CCOAOMT1 – Caffeoyl-CoA O-methyltransferase 1, Arabidopsis thaliana

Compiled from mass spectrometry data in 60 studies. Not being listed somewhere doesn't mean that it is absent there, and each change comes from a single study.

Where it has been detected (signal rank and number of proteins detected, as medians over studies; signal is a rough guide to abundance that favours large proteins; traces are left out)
  root; no. 320 of 4800 (7 studies, 62 to 810)
  whole plant; no. 560 of 4600 (5 studies, 160 to 2000)
  seedling; no. 570 of 3900 (20 studies, middle half 350 to 780)
  rosette; no. 550 of 2700 (4 studies, 480 to 1600)
  leaf epidermis (Arabidopsis thaliana with Fusarium graminearum); no. 780 of 3600 (1 study)
  leaf; no. 710 of 2600 (13 studies, middle half 510 to 1100)
  cultured cells; no. 1100 of 5100 (2 studies, 480 to 1600)
  leaf epidermis; no. 920 of 3700 (1 study)
  shoot; no. 1000 of 4100 (6 studies, 270 to 1500)
  seed; no. 1300 of 4600 (2 studies, 550 to 2100)
  seedling (Arabidopsis thaliana with Actinacidiphila bryophytorum); no. 1100 of 2400 (1 study)
  seedling (Arabidopsis thaliana with Actinacidiphila cocklensis); no. 1200 of 2400 (1 study)

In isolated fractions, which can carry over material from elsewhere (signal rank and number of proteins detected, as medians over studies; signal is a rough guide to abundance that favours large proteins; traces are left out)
  hypocotyl, membranes; no. 240 of 910 (1 study)
  hypocotyl, cytosol; no. 360 of 1700 (1 study)
  cotyledon, soluble fraction; no. 530 of 1800 (1 study)
  leaf apoplast, apoplastic fluid (Arabidopsis thaliana with Albugo candida); no. 590 of 2000 (1 study)
  seed, monosomes; no. 1600 of 6300 (1 study)

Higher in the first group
  Arabidopsis thaliana suspension cell cultures; phosphite vs phosphate-starved: 2.6-fold (n=4)
  leaves of 28-day-old Arabidopsis thaliana plants; pNHP1 line vs wild type: 1.6-fold (n=3)
  leaves of 28-day-old Arabidopsis thaliana plants; pNHP2 line vs wild type: 1.6-fold (n=3)
  seedlings of Arabidopsis thaliana Col-0; 150 mM NaCl for 2 days vs untreated, in Col-0: 7.6-fold (n=3)
  Arabidopsis thaliana Col-0 plants; nitrogen starvation vs control with nitrogen: 3.1-fold (n=4)
  Arabidopsis thaliana plants; nitrogen starvation vs control with nitrogen, in atg5 knockout: 2.8-fold (n=4)
  Arabidopsis thaliana plants; nitrogen starvation vs control with nitrogen, in atg7 knockout: 2.9-fold (n=4)
  Arabidopsis thaliana plants; nitrogen starvation vs control with nitrogen, in atg8 nine-gene mutant: 2.4-fold (n=4)

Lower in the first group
  Arabidopsis thaliana suspension cell cultures; phosphate vs phosphite: 1.8-fold (n=4)
  leaves of Arabidopsis thaliana plants; hypk-1 mutant vs wild type: 2-fold (n=3)
  seeds of Arabidopsis thaliana accession Cvi-0; imbibed (48 h) vs after-ripened seeds, monosomal fraction: 2.5-fold (n=3)
  whole seedlings of Arabidopsis thaliana Col-0 grown 3 days in the dark; 72 h white light vs 0 h (etiolated): 1.9-fold (n=3)
  whole seedlings of Arabidopsis thaliana Col-0 grown 3 days in the dark; 96 h white light vs 0 h (etiolated): 2.7-fold (n=3)
  axenic Arabidopsis thaliana seedlings grown in vitro for 24 days; chs5 mutant vs Col-0 wild type, both mock-inoculated: 1.7-fold (n=3)
  Arabidopsis thaliana Col-0 plants; carbon starvation vs control with carbon: 1.6-fold (n=4)
  Arabidopsis thaliana plants; carbon starvation vs control with carbon, in atg7 knockout: 1.8-fold (n=4)
  Arabidopsis thaliana plants; carbon starvation vs control with carbon, in atg8 nine-gene mutant: 1.8-fold (n=4)

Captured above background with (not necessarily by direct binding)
  streptavidin pull-downs from biotin-treated Arabidopsis thaliana seedlings expressing TurboID fusions; RSB-TurboID pull-down vs YFP-TurboID control: 2.1-fold (n=3)

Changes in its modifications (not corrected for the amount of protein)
  K10 ubiquitination (K-ε-GG) (O49499): 10-day-old Arabidopsis thaliana seedlings; dexamethasone (10 µM, 6 h, VND7 induction) vs mock, in VND7-VP16-GR line: 1.7-fold lower (n=4)
  K233 ubiquitination (K-ε-GG) (O49499): 10-day-old Arabidopsis thaliana seedlings; dexamethasone (10 µM, 6 h, VND7 induction) vs mock, in VND7-VP16-GR line: 1.7-fold lower (n=4)